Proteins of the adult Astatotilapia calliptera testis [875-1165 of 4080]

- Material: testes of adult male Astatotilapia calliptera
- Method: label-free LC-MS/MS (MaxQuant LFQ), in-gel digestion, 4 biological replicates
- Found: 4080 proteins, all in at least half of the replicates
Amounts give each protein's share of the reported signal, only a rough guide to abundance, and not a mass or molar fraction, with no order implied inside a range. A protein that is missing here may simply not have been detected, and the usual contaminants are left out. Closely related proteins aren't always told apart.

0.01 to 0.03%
abce1 (ATP binding cassette subf); acaa1 (acetyl-CoA acyltransferase 1); acadm (acyl-CoA dehydrogenase medium ch); acot9.2 (acyl-CoA thioesterase 9); acta2 (actin, alpha skeletal muscle); actr10 (actin related protein 10); add1 (adducin 1); ahnak (AHNAK nucleoprotein); ak3 (adenylate kinase 3); ak4 (adenylate kinase 4); aldh4a1 (aldehyde dehydrogenase 4 family); aldob (fructose-bisphosphate aldolase); amh (anti-Mullerian hormone); amt (aminomethyltransferase); anp32b (acidic (leucine-rich) nuclear); ap1g1 (adaptor related protein comple); AP2A2 (AP-2 complex subunit alpha-2); apex1 (apurinic/apyrimidinic endodeoxyr); apmap (adipocyte plasma membrane asso); arf5 (ADP-ribosylation factor 5-like); arpc4l (actin-related protein 2/3 com); asah1b (N-acylsphingosine amidohydrol); ATP1A1 (ATPase Na+/K+ transporting su); atp1b1b (sodium/potassium-transporti); atp5md (ATP synthase membrane subunit DA).
atp5mf (ATP synthase membrane subunit); ATP6V1A (ATPase H+ transporting V1 sub); atp6v1h (ATPase H+ transporting V1 s); bcap29 (B cell receptor associated p); bckdhb (branched chain keto acid dehy); bdh1 (3-hydroxybutyrate dehydrogenase); bdh2 (3-hydroxybutyrate dehydrogenase); blvrb (biliverdin reductase B); bub3 (BUB3 mitotic checkpoint protein); c1qbp (complement C1q binding protein); calr (calreticulin); capza1a (F-actin-capping protein subunit); ccdc114 (coiled-coil domain containin); CDC37 (cell division cycle 37); chchd3a (coiled-coil-helix-coiled-coi); chid1 (chitinase domain containing 1); chmp3 (charged multivesicular body p); ciapin1 (cytokine induced apoptosis inh); ckap5 (cytoskeleton associated protein); clpp (caseinolytic mitochondrial matr); CMAS (N-acylneuraminate cytidylyltrans); col1a2 (collagen, type I, alpha 2); COMTD1 (catechol-O-methyltransferase d); cope (coatomer protein complex subunit); cops2 (COP9 signalosome subunit 2).
cops5 (COP9 signalosome subunit 5); COPS6 (COP9 signalosome subunit 6); cox5aa (cytochrome c oxidase subunit 5); cox6a1 (cytochrome c oxidase subunit 6A); cpt2 (carnitine palmitoyltransferase); crata (carnitine O-acetyltransferase-); cryl1 (crystallin lambda 1); csrp1a (cysteine and glycine-rich pro); cyp27a7 (sterol 26-hydroxylase, mitoc); dcn (decorin-like); dcps (decapping enzyme, scavenger); DDX39A (ATP-dependent RNA helicase DD); ddx43 (DEAD-box helicase 43); dnaja2b (DnaJ heat shock protein famil); DPYSL2 (dihydropyrimidinase-related p); dut (deoxyuridine triphosphatase); ech1 (delta(3,5)-Delta(2,4)-dienoyl-Co); eef1e1 (eukaryotic translation elonga); efhd1 (EF-hand domain-containing prot); efhd2 (EF-hand domain family member D); ehd1a (EH domain-containing protein 1); eif2a (eukaryotic translation initiation); eif2s3 (eukaryotic translation initia); eif3ha (eukaryotic translation initi); eif3i (eukaryotic translation initiat).
eif4g1a (eukaryotic translation init); eloca (elongin C); ENSACLP00000002202.1 (protein phosphatase 1B-like); ENSACLP00000002367.1 (NAD(P)H dehydrogenase); ENSACLP00000002936.1 (protein argonaute-3-like); ENSACLP00000004967.1 (ras-related protein Rab-1A); ENSACLP00000006123.1; ENSACLP00000007982.1 (prolyl endopeptidase-like); ENSACLP00000009950.1 (chromosome 15 C6orf58 homolog); ENSACLP00000010295.1 (eukaryotic translation initiation factor 5A-1-li); ENSACLP00000011496.1 (uncharacterized LOC113024620); ENSACLP00000015859.1 (carcinoembryonic antigen-related cell adhesion molec); ENSACLP00000018469.1 (prostaglandin reductase 1-like); ENSACLP00000018572.1 (capping actin protein of muscle Z-line subunit al); ENSACLP00000018709.1; ENSACLP00000018999.1 (B-cadherin-like); ENSACLP00000022449.1 (ubiquitin conjugating enzyme E2 M); ENSACLP00000024239.1 (tropomyosin alpha-3 chain-like); ENSACLP00000028058.1; ENSACLP00000030493.1; ENSACLP00000031188.1; ENSACLP00000032929.1 (alcohol dehydrogenase 1-like); ENSACLP00000033826.1; ENSACLP00000034837.1; ENSACLP00000034875.1 (zyxin).
ENSACLP00000036081.1 (cilia- and flagella-associated protein 157-like); ENSACLP00000036594.1 (phenazine biosynthesis-like domain-containing pr); ENSACLP00000036960.1; ENSACLP00000037839.1 (mannose-binding protein C-like); ENSACLP00000039339.1 (solute carrier family 25 member 24); ENSACLP00000040715.1 (ubiquitin-conjugating enzyme E2 N); erlin1 (ER lipid raft associated 1); esyt1a (extended synaptotagmin-like p); etf1a (eukaryotic translation terminat); ethe1 (persulfide dioxygenase ETHE1,); ewsr1b (EWS RNA-binding protein 1b); ezrb (ezrin); fis1 (fission, mitochondrial 1); fkbp3 (FKBP prolyl isomerase 3); fnta (farnesyltransferase, CAAX box,); fntb (protein farnesyltransferase sub); fuca1.2 (alpha-L-fucosidase 1); fuca2 (alpha-L-fucosidase 2); G6PD (glucose-6-phosphate dehydrogena); gbe1a (1,4-alpha-glucan branching enzy); GCDH (glutaryl-CoA dehydrogenase); get3 (guided entry of tail-anchored prot); glb1 (galactosidase beta 1); glsa (glutaminase kidney isoform, mi); gmfb (glia maturation factor, beta).
gnpda1 (glucosamine-6-phosphate isome); gnsa (glucosamine (N-acetyl)-6-sulfat); gnsb (N-acetylglucosamine-6-sulfatase-l); gosr2 (golgi SNAP receptor complex membe); gps1 (G protein pathway suppressor 1); grhpra (glyoxylate reductase/hydroxypy); hgs (hepatocyte growth factor-regulat); hk2 (hexokinase-2-like); hmgcl (3-hydroxy-3-methylglutaryl-CoA l); hmox2a (heme oxygenase 2-like); hnrnpa3 (heterogeneous nuclear ribon); hnrnpm (heterogeneous nuclear ribonucleop); hnrnpr (heterogeneous nuclear ribonuc); hormad1 (HORMA domain containing 1); hsc70 (heat shock cognate 71 kDa prot); hsd11b2 (corticosteroid 11-beta-dehydr); hspa4a (heat shock 70 kDa protein 4-); ide (insulin-degrading enzyme-like); isoc2 (isochorismatase domain contain); itgav (integrin subunit alpha V); itgb1a (integrin subunit beta 1); itpa (inosine triphosphatase); kctd12.2 (BTB/POZ domain-containing p); kdsr (3-ketodihydrosphingosine reduct); lama5 (laminin, alpha 5).
lancl1 (LanC like 1); lgals3a (galectin-3-like); lman2 (lectin, mannose binding 2); lsm3 (LSM3 homolog, U6 small nuclear); lsm8 (LSM8 homolog, U6 small nuclear); ltc4s (leukotriene C4 synthase); mars1 (methionyl-tRNA synthetase 1); mcm4 (minichromosome maintenance com); mcts1 (MCTS1 re-initiation and releas); mindy3 (MINDY lysine 48 deubiquitina); mydgf (myeloid derived growth factor); myh9b (myosin, heavy chain 9b, non-mu); nansa (N-acetylneuraminic acid syntha); naxe (NAD(P)HX epimerase); nccrp1 (NCCRP1, F-box associated domain); ndufa10 (NADH:ubiquinone oxidoreductase); NDUFA4 (NDUFA4 mitochondrial complex ass); ndufa7 (NADH:ubiquinone oxidoreductas); ndufb10 (NADH:ubiquinone oxidoreductas); ndufb6 (NADH:ubiquinone oxidoreductase); ndufb9 (NADH:ubiquinone oxidoreductase); ndufs3 (NADH:ubiquinone oxidoreductase c); ndufv2 (NADH:ubiquinone oxidoreductas); nid1b (nidogen-1-like); nif3l1 (NGG1 interacting factor 3 lik).
nipsnap2 (nipsnap homolog 2); nit2 (nitrilase family member 2); nme5 (NME/NM23 family member 5); nt5dc1 (5-nucleotidase domain contai); nup155 (nucleoporin 155); nup160 (nucleoporin 160); nup93 (nucleoporin 93); pabpc1a (poly(A) binding protein cytopl); pafah1b2 (platelet-activating factor); pcbp2 (poly(rC) binding protein 2); pcmt (protein-L-isoaspartate (D-aspa); pdha1a (pyruvate dehydrogenase E1 co); pfn1 (profilin-1-like); PFN2 (profilin-2-like); pgm3 (phosphoglucomutase 3); pgrmc2 (progesterone receptor membrane); phex (phosphate regulating endopeptida); phgdh (phosphoglycerate dehydrogenas); pip4k2aa (phosphatidylinositol-5-phosp); plaa (phospholipase A2 activating prot); ppa2 (inorganic pyrophosphatase 2); ppid (peptidylprolyl isomerase D); ppih (peptidylprolyl isomerase H); ppm1ba (protein phosphatase, Mg2+/Mn2); ppp5c (protein phosphatase 5 catalytic).
prkcsh (protein kinase C substrate 80); prpf39 (pre-mRNA processing factor 39); prpf8 (pre-mRNA processing factor 8); psma6a (proteasome subunit alpha typ); psme3 (proteasome activator subunit 3); psmf1 (proteasome inhibitor PI31 su); ptbp1a (polypyrimidine tract binding); ptpa (protein phosphatase 2 phosphatas); pts (6-pyruvoyltetrahydropterin syntha); pygl (glycogen phosphorylase L); pyroxd2 (pyridine nucleotide-disulphi); rbpms2a (RNA binding protein, mRNA proce); retsat (retinol saturase); rpa1 (replication protein A1); rpap3 (RNA polymerase II associated); rpl13a (ribosomal protein L13a); rpl18a (ribosomal protein L18a); rpl19 (60S ribosomal protein L19); rpl21 (ribosomal protein L21); rpl24 (ribosomal protein L24); rpl26 (60S ribosomal protein L26); rpl28 (ribosomal protein L28); rpl31 (ribosomal protein L31); rpl32 (ribosomal protein L32); rpl35a (ribosomal protein L35a).
RPL7A (ribosomal protein L7a); rpl8 (ribosomal protein L8); rps15 (ribosomal protein S15); rps15a (ribosomal protein S15a); rps23 (ribosomal protein S23); rps25 (ribosomal protein S25); rps26 (ribosomal protein S26); rps28 (ribosomal protein S28); rps8a (ribosomal protein S8a); rrbp1a (ribosome binding protein 1); samm50l (SAMM50 sorting and assembly m); scfd1 (sec1 family domain containing); sec13 (SEC13 homolog, nuclear pore and C); sec23b (protein transport protein Sec23); sec24a (SEC24 homolog A, COPII coat c); sec61b (SEC61 translocon beta subunit); sept5a (septin 5); serbp1a (SERPINE1 mRNA binding protein); SERPINB1 (leukocyte elastase inhib); sf3b1 (splicing factor 3b subunit 1); sfpq (splicing factor proline and glut); sh3gl1a (endophilin-A2-like); si:ch211-1a19.3 (uncharacterized LOC); si:dkey-10o6.2 (2-oxoglutarate-depend); si:dkey-276j7.1 (uncharacterized pro).
si:dkey-74k8.3 (si:dkey-74k8.3); si:dkey-95h12.2 (galectin-3-like); sirt2 (sirtuin 2); sirt5 (sirtuin 5); slc25a20 (solute carrier family 25 mem); smtna (smoothelin-like); snrpa1 (small nuclear ribonucleoprotein p); snrpd1 (small nuclear ribonucleoprote); snu13a (small nuclear ribonucleoprotei); snx5 (sorting nexin 5); snx6 (sorting nexin 6); spcs2 (signal peptidase complex subunit 2); spra (sepiapterin reductase); stt3a (STT3 oligosaccharyltransferase); stx12 (syntaxin 12); tcirg1a (V-type proton ATPase 116 kDa); tekt1 (tektin 1); tfg (trafficking from ER to golgi re); tmed9 (transmembrane p24 trafficking); ttc25 (tetratricopeptide repeat domain); tubg1 (tubulin gamma 1); txnl1 (thioredoxin like 1); ubfd1 (ubiquitin family domain containi); UBQLN4 (ubiquilin 4); ubr4 (ubiquitin protein ligase E3 co).
ubxn1 (UBX domain protein 1); uchl5 (ubiquitin C-terminal hydrolase); uqcrb (ubiquinol-cytochrome c reduct); uqcrc2a (ubiquinol-cytochrome c reduc); usp10 (ubiquitin specific peptidase 1); VAPB (vesicle-associated membrane pr); VDAC3 (voltage-dependent anion-selecti); vrk3 (VRK serine/threonine kinase 3); XPO1 (exportin-1); ybx1 (Y-box binding protein 1); zar1 (zygote arrest 1); zgc:109949 (riboflavin-binding protein); zgc:153704 (lipocalin-like); zgc:172182; zgc:193690 (ATP-dependent RNA helicase); zgc:55262 (calpain-1 catalytic subunit).